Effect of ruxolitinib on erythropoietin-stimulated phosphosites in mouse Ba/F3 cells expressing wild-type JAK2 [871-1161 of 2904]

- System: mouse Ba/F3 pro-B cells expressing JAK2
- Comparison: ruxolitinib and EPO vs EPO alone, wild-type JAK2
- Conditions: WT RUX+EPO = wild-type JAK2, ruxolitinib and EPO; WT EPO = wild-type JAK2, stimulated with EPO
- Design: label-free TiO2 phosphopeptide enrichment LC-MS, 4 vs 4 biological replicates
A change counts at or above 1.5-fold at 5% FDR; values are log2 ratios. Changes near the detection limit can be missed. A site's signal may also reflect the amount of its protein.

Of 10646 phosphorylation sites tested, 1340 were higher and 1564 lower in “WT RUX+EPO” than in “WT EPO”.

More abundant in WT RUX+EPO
Interferon regulatory factor 2-binding protein 2 (Irf2bp2 S382) [E9Q1P8]: +1.4; E3 ubiquitin-protein ligase CBL-B (Cblb S521) [Q3TTA7]: +1.4; Y-box-binding protein 1 (Ybx1 S2) [P62960]: +1.4; Transcriptional regulator Kaiso (Zbtb33 T186 and/or S188) [Q8BN78]: +1.4; Rab11 family-interacting protein 1 (Rab11fip1 S340) [Q9D620]: +1.4; WD repeat-containing protein 35 (Wdr35 S1093 and/or T1096 and/or S1098) [Q8BND3]: +1.4; Protein DENND6A (Dennd6a S16) [Q8BH65]: +1.4; Protein DENND6A (Dennd6a S13) [Q8BH65]: +1.4; Pinin (Pnn S450) [O35691]: +1.4; GRIP1-associated protein 1 (Gripap1 S631) [Q8VD04]: +1.4; BCAS3 microtubule associated cell migration factor (Bcas3 S480) [Q8CCN5]: +1.4; Serine/threonine-protein kinase PRP4 homolog (Prp4k S837) [Q61136]: +1.4; AF4/FMR2 family member 4 (Aff4 S1052) [Q9ESC8]: +1.4; Epidermal growth factor receptor substrate 15-like 1 (Eps15l1 T795) [Q60902]: +1.4; A-kinase anchor protein 13 (Akap13 S2692) [E9Q394]: +1.4; Zinc finger protein 592 (Znf592 S146) [Q8BHZ4]: +1.4; mRNA cap guanine-N(7) methyltransferase (Rnmt S11) [Q9D0L8]: +1.4; Kinase suppressor of Ras 1 (Ksr1 S320) [Q61097]: +1.4; Serine/threonine-protein kinase tousled-like 1 (Tlk1 S22) [Q8C0V0]: +1.4; Kinase suppressor of Ras 1 (Ksr1 T256) [Q61097]: +1.4; Nuclear pore complex protein Nup153 (Nup153 S331) [E9Q3G8]: +1.4; Sorbin and SH3 domain-containing protein 1 (Sorbs1 S55) [Q62417]: +1.3; Nuclear pore complex protein Nup133 (Nup133 S488) [Q8R0G9]: +1.3; Cyclin-dependent kinase 13 (Cdk13 S526) [Q69ZA1]: +1.3.
GPALPP motifs-containing protein 1 (Gpalpp1 S104) [Q69ZC8]: +1.3; Rho GTPase-activating protein 6 (Arhgap6 S758) [O54834]: +1.3; Lamina-associated polypeptide 2, isoforms alpha/zeta (Tmpo S155) [Q61033]: +1.3; Leukocyte-specific transcript 1 protein (Lst1 S71) [O08843]: +1.3; CD2-associated protein (Cd2ap S458) [Q9JLQ0]: +1.3; Signal-induced proliferation-associated protein 1 (Sipa1 T62) [P46062]: +1.3; CASP8-associated protein 2 (Casp8ap2 S1516) [Q9WUF3]: +1.3; CAP-Gly domain-containing linker protein 1 (Clip1 S199) [Q922J3]: +1.3; Proline/serine-rich coiled-coil protein 1 (Psrc1 S185 and/or S189) [Q9D0P7]: +1.3; Protein CASC3 (Casc3 T354) [Q8K3W3]: +1.3; Zinc finger protein ZFPM1 (Zfpm1 S803) [O35615]: +1.3; Kinase suppressor of Ras 1 (Ksr1 T260) [Q61097]: +1.3; Protein 4.1 (Epb4.1 S506) [A2A842]: +1.3; Pre-mRNA-processing factor 6 (Prpf6 T266) [Q91YR7]: +1.3; Disks large-associated protein 5 (Dlgap5 S66) [Q8K4R9]: +1.3; Myb/SANT-like DNA-binding domain-containing protein 2 (Msantd2 S13) [Q6NZR2]: +1.3; Phosphatase and actin regulator 4 (Phactr4 S117) [Q501J7]: +1.3; Phosphatase and actin regulator 4 (Phactr4 S264) [Q501J7]: +1.3; Extended synaptotagmin-2 (Esyt2 S661) [Q3TZZ7]: +1.3; Transient receptor potential cation channel subfamily M member 7 (Trpm7 S1360) [Q923J1]: +1.3; Fizzy-related protein homolog (Fzr1 S151) [Q9R1K5]: +1.3; Heterogeneous nuclear ribonucleoprotein A1 (Hnrnpa1 S2) [P49312]: +1.3; Signal-induced proliferation-associated 1-like protein 1 (Sipa1l1 S1412) [Q8C0T5]: +1.3; RAB11-binding protein RELCH (Relch S180 and/or T183 and/or S186) [Q148V7]: +1.3.
Protein FAM117A (Fam117a S318) [Q7TNF9]: +1.3; ELKS/Rab6-interacting/CAST family member 1 (Erc1 S17) [Q99MI1]: +1.3; Histone acetyltransferase KAT6A (Kat6a S1115) [Q8BZ21]: +1.3; Serine/threonine-protein kinase RIO2 (Riok2 S487) [Q9CQS5]: +1.3; Transducin-like enhancer protein 4 (Tle4 S206) [Q62441]: +1.3; Forkhead box protein J3 (Foxj3 S221) [Q8BUR3]: +1.3; Runt-related transcription factor 1 (Runx1 T14) [Q03347]: +1.3; Inactive tyrosine-protein kinase PEAK1 (Peak1 T1141) [Q69Z38]: +1.3; Terminal nucleotidyltransferase 4B (Tent4b S54) [Q68ED3]: +1.3; Ral GTPase-activating protein subunit alpha-1 (Ralgapa1 S863) [Q6GYP7]: +1.3; RNA-binding E3 ubiquitin-protein ligase MEX3C (Mex3c S530 and/or S538) [Q05A36]: +1.3; Scaffold attachment factor B1 (Safb S354) [D3YXK2]: +1.3; Phosphatidate cytidylyltransferase 2 (Cds2 T30) [Q99L43]: +1.3; WD repeat-containing protein 44 (Wdr44 S3) [Q6NVE8]: +1.3; RB1-inducible coiled-coil protein 1 (Rb1cc1 S261) [Q9ESK9]: +1.3; Exosome complex component RRP45 (Exosc9 S393 and/or S395) [Q9JHI7]: +1.3; Protein 4.1 (Epb4.1 S526) [A2A842]: +1.3; Ribosomal biogenesis protein LAS1L (Las1l S537) [A2BE28]: +1.3; Induced myeloid leukemia cell differentiation protein Mcl-1 homolog (Mcl1 S140) [P97287]: +1.3; GTP-binding protein 1 (Gtpbp1 S12) [O08582]: +1.3; Reticulophagy regulator 3 (Retreg3 S436 and/or T440) [Q9CQV4]: +1.3; F-BAR domain only protein 2 (Fcho2 S402) [Q3UQN2]: +1.3; WD repeat-containing protein 48 (Wdr48 S335) [Q8BH57]: +1.3; Cyclin-dependent kinase 13 (Cdk13 S316) [Q69ZA1]: +1.3.
Alpha-adducin (Add1 S427) [Q9QYC0]: +1.3; Mediator of DNA damage checkpoint protein 1 (Mdc1 S176) [Q5PSV9]: +1.3; 2-(3-amino-3-carboxypropyl)histidine synthase subunit 1 (Dph1 S418) [Q5NCQ5]: +1.3; RNA-binding protein 14 (Rbm14 T572) [Q8C2Q3]: +1.3; Zinc finger CCCH domain-containing protein 4 (Zc3h4 S917) [Q6ZPZ3]: +1.2; Heterogeneous nuclear ribonucleoproteins C1/C2 (Hnrnpc S232) [Q9Z204]: +1.2; Histamine H1 receptor (Hrh1 S347) [P70174]: +1.2; Microtubule cross-linking factor 2 (Mtcl2 S1405) [E1U8D0]: +1.2; DDB1- and CUL4-associated factor 6 (Dcaf6 S673) [Q9DC22]: +1.2; DDB1- and CUL4-associated factor 6 (Dcaf6 T670) [Q9DC22]: +1.2; Histamine H1 receptor (Hrh1 S344) [P70174]: +1.2; Transcription factor 20 (Tcf20 T602) [Q9EPQ8]: +1.2; Serine/threonine-protein kinase tousled-like 1 (Tlk1 S93) [Q8C0V0]: +1.2; Nebulin-related-anchoring protein (Nrap S610 and/or S621) [Q80XB4]: +1.2; DNA repair protein complementing XP-C cells homolog (Xpc S101) [P51612]: +1.2; Zinc finger protein 217 (Zfp217 S621) [Q3U0X6]: +1.2; MAX gene-associated protein (Mga S1407) [A2AWL7]: +1.2; Microtubule-associated protein 1S (Map1s S458) [Q8C052]: +1.2; Tyrosine-protein kinase JAK2 (Jak2 Y570) [Q62120]: +1.2; Protein HEXIM2 (Hexim2 S80) [Q3TVI4]: +1.2; Mediator of RNA polymerase II transcription subunit 1 (Med1 S784) [Q925J9]: +1.2; Ras-related protein Rab-44 (Rab44 S580 and/or S583) [Q8CB87]: +1.2; Hyccin (Hycc1 S453) [Q6P9N1]: +1.2; TP53-binding protein 1 (Tp53bp1 S464) [P70399]: +1.2.
LEM domain-containing protein 2 (Lemd2 S149) [Q6DVA0]: +1.2; LEM domain-containing protein 2 (Lemd2 S150) [Q6DVA0]: +1.2; MAX gene-associated protein (Mga T1409) [A2AWL7]: +1.2; E3 ubiquitin-protein ligase TRIM56 (Trim56 S448) [Q80VI1]: +1.2; Protein transport protein Sec61 subunit beta (Sec61b S14) [Q9CQS8]: +1.2; Protein spinster homolog 3 (Spns3 S510) [Q9D232]: +1.2; CREB-regulated transcription coactivator 3 (Crtc3 S370) [Q91X84]: +1.2; Proliferation marker protein Ki-67 (Mki67 S2780) [E9PVX6]: +1.2; Microtubule-associated protein 4 (Map4 S1046) [P27546]: +1.2; Zinc finger protein 106 (Znf106 S1041) [O88466]: +1.2; Zinc finger protein 106 (Znf106 S1040) [O88466]: +1.2; Proton-activated chloride channel (Pacc1 S50) [Q9D771]: +1.2; Proton-activated chloride channel (Pacc1 S52 and/or S53) [Q9D771]: +1.2; MICAL-like protein 1 (Micall1 S651) [Q8BGT6]: +1.2; Microtubule-associated protein 1S (Map1s S730) [Q8C052]: +1.2; La-related protein 4B (Larp4b S526) [Q6A0A2]: +1.2; Palmitoyltransferase ZDHHC5 (Zdhhc5 S684) [Q8VDZ4]: +1.2; tRNA methyltransferase 10 homolog A (Trmt10a S22) [Q8C1Z8]: +1.2; Unconventional myosin-IXb (Myo9b S1956) [Q9QY06]: +1.2; Splicing factor, arginine/serine-rich 19 (Scaf1 S821) [Q5U4C3]: +1.2; Nucleolar and coiled-body phosphoprotein 1 (Nolc1 T610) [E9Q5C9]: +1.2; Protein 4.1 (Epb4.1 S94) [A2A842]: +1.2; SH3 domain-containing kinase-binding protein 1 (Sh3kbp1 S631) [Q8R550]: +1.2; GATOR1 complex protein DEPDC5 (Depdc5 S503) [P61460]: +1.2.
Zinc finger CCCH-type antiviral protein 1 (Zc3hav1 S273) [Q3UPF5]: +1.2; Msx2-interacting protein (Spen T2403) [Q62504]: +1.2; Myocyte-specific enhancer factor 2D (Mef2d S251) [Q63943]: +1.2; Complement component receptor 1-like protein (Cr1l S477) [Q64735]: +1.2; SR-related and CTD-associated factor 4 (Scaf4 S1161) [Q7TSH6]: +1.2; Dedicator of cytokinesis protein 5 (Dock5 S1801) [B2RY04]: +1.2; Tetratricopeptide repeat protein 7A (Ttc7a S690 and/or T693) [Q8BGB2]: +1.2; Phosphatidate phosphatase LPIN1 (Lpin1 S468) [Q91ZP3]: +1.2; Lamina-associated polypeptide 2, isoforms alpha/zeta (Tmpo S157) [Q61033]: +1.2; RNA-binding protein 39 (Rbm39 S100) [Q8VH51]: +1.2; Transmembrane protein 94 (Tmem94 S522) [Q7TSH8]: +1.2; RING finger protein 214 (Rnf214 S500) [Q8BFU3]: +1.2; Zinc finger E-box-binding homeobox 1 (Zeb1 S682) [Q64318]: +1.2; Intermembrane lipid transfer protein VPS13B (Vps13b T1024 and/or T1026) [Q80TY5]: +1.2; Dedicator of cytokinesis protein 10 (Dock10 S1298) [Q8BZN6]: +1.2; Cyclin-dependent kinase 13 (Cdk13 S318) [Q69ZA1]: +1.2; Structural maintenance of chromosomes protein 3 (Smc3 S1083) [Q9CW03]: +1.2; Claspin (Clspn S26) [Q80YR7]: +1.2; E3 SUMO-protein ligase RanBP2 (Ranbp2 S1154) [Q9ERU9]: +1.2; DNA topoisomerase 2-beta (Top2b S1444) [Q64511]: +1.2; mRNA decay activator protein ZFP36L2 (Zfp36l2 S430) [P23949]: +1.2; Mediator of RNA polymerase II transcription subunit 1 (Med1 S1435) [Q925J9]: +1.2; SAFB-like transcription modulator (Sltm S552) [Q8CH25]: +1.2; Origin recognition complex subunit 1 (Orc1 S258) [Q9Z1N2]: +1.2.
Origin recognition complex subunit 1 (Orc1 S255) [Q9Z1N2]: +1.2.

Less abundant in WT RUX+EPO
A kinase anchor protein 11 (Akap11 S448) [E9Q777]: -1.9; Ubiquitin carboxyl-terminal hydrolase 10 (Usp10 S223) [P52479]: -1.9; Inactive rhomboid protein 2 (Rhbdf2 S359) [Q80WQ6]: -1.9; Histone-lysine N-methyltransferase 2A (Kmt2a S2202) [P55200]: -1.9; Mediator of RNA polymerase II transcription subunit 1 (Med1 T805) [Q925J9]: -1.9; DNA replication licensing factor MCM3 (Mcm3 S160) [P25206]: -1.9; Autophagy-related protein 2 homolog B (Atg2b S496) [Q80XK6]: -1.9; F-actin-capping protein subunit beta (Capzb S263) [P47757]: -1.9.
Cytoplasmic dynein 1 intermediate chain 2 (Dync1i2 S86) [O88487]: -1.9; WD repeat-containing protein 43 (Wdr43 S85) [Q6ZQL4]: -1.8; S1 RNA-binding domain-containing protein 1 (Srbd1 S951) [Q497V5]: -1.8; Myb-binding protein 1A (Mybbp1a S1325) [Q7TPV4]: -1.8; DNA topoisomerase 2-alpha (Top2a S1373) [Q01320]: -1.8; Ribosomal protein S6 kinase beta-1 (Rps6kb1 S441) [Q8BSK8]: -1.8; Ubiquitin-associated and SH3 domain-containing protein B (Ubash3b S366) [Q8BGG7]: -1.8; Probable ATP-dependent RNA helicase DDX5 (Ddx5 S480) [Q61656]: -1.8.
Cytoplasmic dynein 1 light intermediate chain 1 (Dync1li1 T512) [Q8R1Q8]: -1.8; Biorientation of chromosomes in cell division protein 1-like 1 (Bod1l S1470) [E9Q6J5]: -1.8; Cytoplasmic dynein 1 intermediate chain 2 (Dync1i2 S81) [O88487]: -1.8; Cold shock domain-containing protein E1 (Csde1 S514) [Q91W50]: -1.8; Retroelement silencing factor 1 (Resf1 S1142) [Q5DTW7]: -1.8; DENN domain-containing protein 4C (Dennd4c S1321) [A6H8H2]: -1.8; CapZ-interacting protein (Rcsd1 T243) [Q3UZA1]: -1.8; Menin (Men1 S487) [O88559]: -1.8.
Sister chromatid cohesion protein PDS5 homolog A (Pds5a S1096) [Q6A026]: -1.8; Zinc finger CCCH domain-containing protein 14 (Zc3h14 S343) [Q8BJ05]: -1.8; Centrosomal protein of 170 kDa (Cep170 S251) [Q6A065]: -1.8; Protein NDRG3 (Ndrg3 S335) [Q9QYF9]: -1.8; Ataxin-3 (Atxn3 S263) [Q9CVD2]: -1.8; Arkadia (RNF111) N-terminal like PKA signaling regulator 2N (8030462N17Rik S145) [Q0VAW6]: -1.8; GRB10-interacting GYF protein 2 (Gigyf2 S30) [Q6Y7W8]: -1.8; Translocation protein SEC62 (Sec62 S313) [Q8BU14]: -1.8.
ATR-interacting protein (Atrip S14) [Q8BMG1]: -1.8; Stathmin (Stmn1 S16) [P54227]: -1.8; Transcription factor 4 (Tcf4 S317) [Q60722]: -1.8; Krueppel-like factor 10 (Klf10 S248) [O89091]: -1.8; Oxysterol-binding protein-related protein 8 (Osbpl8 S810) [B9EJ86]: -1.8; Heterogeneous nuclear ribonucleoprotein M (Hnrnpm S135) [Q9D0E1]: -1.8; FACT complex subunit SSRP1 (Ssrp1 S657) [Q08943]: -1.8; DNA ligase 1 (Lig1 S65) [P37913]: -1.8.
Transforming acidic coiled-coil-containing protein 3 (Tacc3 S347) [Q9JJ11]: -1.8; Acidic leucine-rich nuclear phosphoprotein 32 family member B (Anp32b S96) [Q9EST5]: -1.8; Regulation of nuclear pre-mRNA domain-containing protein 2 (Rprd2 S1117) [Q6NXI6]: -1.8; Protein capicua homolog (Cic S1644) [Q924A2]: -1.8; A kinase anchor protein 11 (Akap11 S434) [E9Q777]: -1.8; Bcl2-associated agonist of cell death (Bad S170) [Q61337]: -1.8; Scaffold attachment factor B1 (Safb S227) [D3YXK2]: -1.8; CREB-regulated transcription coactivator 1 (Crtc1 S429) [Q68ED7]: -1.8.
DDB1- and CUL4-associated factor 1 (Dcaf1 S254) [Q80TR8]: -1.8; Serine/arginine repetitive matrix protein 2 (Srrm2 S761) [Q8BTI8]: -1.8; Pericentrin (Pcnt S2838) [P48725]: -1.8; Thyroid hormone receptor-associated protein 3 (Thrap3 S238) [Q569Z6]: -1.8; Rab11 family-interacting protein 1 (Rab11fip1 S383) [Q9D620]: -1.8; Heterogeneous nuclear ribonucleoprotein A1 (Hnrnpa1 S95) [P49312]: -1.8; Histone lysine demethylase PHF8 (Phf8 S984) [Q80TJ7]: -1.8; La-related protein 1 (Larp1 T759) [Q6ZQ58]: -1.8.
Autophagy-related protein 2 homolog B (Atg2b S1741) [Q80XK6]: -1.8; Homer protein homolog 3 (Homer3 S159) [Q99JP6]: -1.8; DENN domain containing 4A (Dennd4a S1586) [E9Q8V6]: -1.8; CUE domain-containing protein 1 (Cuedc1 S10) [Q8R3V6]: -1.7; Cyclin-dependent kinase 11B (Cdk11b S47) [P24788]: -1.7; Myosin XVB (Myo15b T559) [F6V1P1]: -1.7; B-cell CLL/lymphoma 9-like protein (Bcl9l T954) [Q67FY2]: -1.7; E3 ubiquitin-protein ligase TRIM56 (Trim56 S376) [Q80VI1]: -1.7.
Zinc finger C3HC-type protein 1 (Zc3hc1 S406) [Q80YV2]: -1.7; Ataxin-2-like protein (Atxn2l S453) [Q7TQH0]: -1.7; Tax1-binding protein 1 homolog (Tax1bp1 S693) [Q3UKC1]: -1.7; Transcriptional repressor protein YY1 (Yy1 S184) [Q00899]: -1.7; Protein MON2 homolog (Mon2 S1213) [Q80TL7]: -1.7; Tyrosine-protein phosphatase non-receptor type 12 (Ptpn12 S407) [P35831]: -1.7; Zinc finger CCCH domain-containing protein 18 (Zc3h18 S600) [Q0P678]: -1.7; Vimentin (Vim S39) [P20152]: -1.7.
Supervillin (Svil S220) [Q8K4L3]: -1.7; Dedicator of cytokinesis protein 2 (Dock2 T1731) [Q8C3J5]: -1.7; Chromatin assembly factor 1 subunit B (Chaf1b S435) [Q9D0N7]: -1.7; Taperin (Tprn S297 and/or T300) [A2AI08]: -1.7; Protein phosphatase 1 regulatory subunit 12C (Ppp1r12c S411) [Q3UMT1]: -1.7; Programmed cell death protein 4 (Pdcd4 S457) [Q61823]: -1.7; R3H domain-containing protein 2 (R3hdm1 S282) [E9Q9Q2]: -1.7; Supervillin (Svil S857) [Q8K4L3]: -1.7.
Heterogeneous nuclear ribonucleoprotein A1 (Hnrnpa1 S286) [P49312]: -1.7; Nucleoprotein TPR (Tpr T2135) [F6ZDS4]: -1.7; Homeobox protein cut-like 1 (Cux1 S1207) [H3BLS0]: -1.7; Zinc finger protein 362 (Zfp362 S402) [B1ASA5]: -1.7; FYN-binding protein 1 (Fyb1 S203) [O35601]: -1.7; Unconventional prefoldin RPB5 interactor (Uri1 S439) [Q3TLD5]: -1.7; Sentrin-specific protease 6 (Senp6 S344) [Q6P7W0]: -1.7; RNA polymerase-associated protein RTF1 homolog (Rtf1 S702) [A2AQ19]: -1.7.
Small ribosomal subunit protein uS3 (Rps3 T242) [P62908]: -1.7; DENN domain containing 4A (Dennd4a T1197) [E9Q8V6]: -1.7; Nuclear factor interleukin-3-regulated protein (Nfil3 S301) [O08750]: -1.7; Poly(ADP-ribose) glycohydrolase (Parg S297) [O88622]: -1.7; B-cell CLL/lymphoma 9 protein (Bcl9 S877) [Q9D219]: -1.7; Breast cancer type 1 susceptibility protein homolog (Brca1 T503) [P48754]: -1.7; Breast cancer type 1 susceptibility protein homolog (Brca1 S504) [P48754]: -1.7; PHD finger protein 3 (Phf3 S656) [B2RQG2]: -1.7.
PHD finger protein 3 (Phf3 S658) [B2RQG2]: -1.7; Histone H3-like centromeric protein A (Cenpa S15) [O35216]: -1.7; Bridge-like lipid transfer protein family member 1 (Bltp1 S3619) [A2AAE1]: -1.7; Src kinase-associated phosphoprotein 2 (Skap2 S5) [Q3UND0]: -1.7; Transforming growth factor beta regulator 1 (Tbrg1 S405) [Q3UB74]: -1.7; B-cell CLL/lymphoma 9 protein (Bcl9 T866) [Q9D219]: -1.7; E3 ubiquitin-protein ligase NEDD4 (Nedd4 S309) [P46935]: -1.7; Protein transport protein Sec16A (Sec16a S2043) [E9QAT4]: -1.7.
DENN domain containing 4A (Dennd4a S1154) [E9Q8V6]: -1.7; 28 kDa heat- and acid-stable phosphoprotein (Pdap1 S176) [Q3UHX2]: -1.7; Serine/arginine-rich splicing factor 3 (Srsf3 S5) [P84104]: -1.6; Transformation/transcription domain-associated protein (Trrap S775) [Q80YV3]: -1.6; Transcription initiation factor TFIID subunit 9 (Taf9 S149) [Q8VI33]: -1.6; MAP/microtubule affinity-regulating kinase 4 (Mark4 S423) [Q8CIP4]: -1.6; WAS/WASL-interacting protein family member 1 (Wipf1 S330) [Q8K1I7]: -1.6; Dual specificity protein kinase CLK1 (Clk1 S139) [P22518]: -1.6.
HECT-type E3 ubiquitin transferase (Herc1 S1491) [E9PZP8]: -1.6; ATP-citrate synthase (Acly S455) [Q91V92]: -1.6; RNA-binding protein 7 (Rbm7 S136) [Q9CQT2]: -1.6; Pinin (Pnn S66) [O35691]: -1.6; Eukaryotic translation initiation factor 4E transporter (Eif4enif1 T356) [Q9EST3]: -1.6; CREB-regulated transcription coactivator 1 (Crtc1 T423) [Q68ED7]: -1.6; Polypyrimidine tract-binding protein 1 (Ptbp1 S457) [P17225]: -1.6; Nibrin (Nbn S433) [Q9R207]: -1.6.
GRB10-interacting GYF protein 2 (Gigyf2 S26) [Q6Y7W8]: -1.6; DNA-binding protein Rfx5 (Rfx5 S538) [Q9JL61]: -1.6; E3 ubiquitin-protein ligase RBBP6 (Rbbp6 S246) [P97868]: -1.6; Probable E3 ubiquitin-protein ligase IRF2BPL (Irf2bpl S69) [Q8K3X4]: -1.6; UBX domain-containing protein 7 (Ubxn7 S258 and/or S266) [Q6P5G6]: -1.6; SNW domain-containing protein 1 (Snw1 S446) [Q9CSN1]: -1.6; Coiled-coil and C2 domain-containing protein 1B (Cc2d1b S455) [Q8BRN9]: -1.6; DNA (cytosine-5)-methyltransferase 1 (Dnmt1 S142) [P13864]: -1.6.
Lysine-specific demethylase 5A (Kdm5a S223) [Q3UXZ9]: -1.6; Serine/threonine-protein phosphatase 2A 56 kDa regulatory subunit alpha isoform (Ppp2r5a S49) [Q6PD03]: -1.6; Large ribosomal subunit protein eL29 (Rpl29 S138) [P47915]: -1.6; Integrator complex subunit 3 (Ints3 S1040) [Q7TPD0]: -1.6; Kinesin-like protein KIF22 (Kif22 S558) [Q3V300]: -1.6; Polypyrimidine tract-binding protein 1 (Ptbp1 S500) [P17225]: -1.6; Cytosolic phospholipase A2 (Pla2g4a S726) [P47713]: -1.6; KAT8 regulatory NSL complex subunit 3 (Kansl3 S770) [A2RSY1]: -1.6.
GRB10-interacting GYF protein 1 (Gigyf1 S28) [Q99MR1]: -1.6; Phosphatidylinositol 3,4,5-trisphosphate 3-phosphatase and dual-specificity protein phosphatase PTEN (Pten S385) [O08586]: -1.6; Paxillin (Pxn S126) [Q8VI36]: -1.6; Protein numb homolog (Numb S244) [Q9QZS3]: -1.6; Centriole and centriolar satellite protein OFD1 (Ofd1 S829) [Q80Z25]: -1.6; Autophagy-related protein 9A (Atg9a S761) [Q68FE2]: -1.6; Small integral membrane protein 13 (Smim13 S70) [E9Q942]: -1.6; RalBP1-associated Eps domain-containing protein 1 (Reps1 S708) [O54916]: -1.6.
Nucleoporin NUP35 (Nup35 S22) [Q8R4R6]: -1.6; N-alpha-acetyltransferase 80 (Naa80 S282) [Q9R123]: -1.6.